== PSY1 (Phytoene synthase 1, chloroplastic), Arabidopsis thaliana ==

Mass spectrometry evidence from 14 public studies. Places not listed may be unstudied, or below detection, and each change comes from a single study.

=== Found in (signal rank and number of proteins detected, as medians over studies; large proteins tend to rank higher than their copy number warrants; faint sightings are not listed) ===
seedling: #2100 of 4700 (7 studies, 1800 to 3600)
shoot: #2300 of 5200 (2 studies, 1900 to 2700)
whole plant: #2300 of 4500 (2 studies, 2000 to 2600)

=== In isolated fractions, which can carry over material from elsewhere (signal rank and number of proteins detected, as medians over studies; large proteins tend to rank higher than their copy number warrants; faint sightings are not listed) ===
shoot, thylakoids: #620 of 2600 (1 study)
chloroplasts: #810 of 3700 (1 study)

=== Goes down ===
pNHP2 line vs wild type, in leaves of 28-day-old Arabidopsis thaliana plants: 1.5-fold (n=3)
150 mM NaCl for 2 days vs untreated, in Col-0, in seedlings of Arabidopsis thaliana Col-0: 2.1-fold (n=3)

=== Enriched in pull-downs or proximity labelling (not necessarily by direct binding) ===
AHA-labelled click enrichment vs no-AHA control, in click-enriched newly synthesized proteins from Arabidopsis thaliana seedlings: quantified only in AHA unstressed (n=4)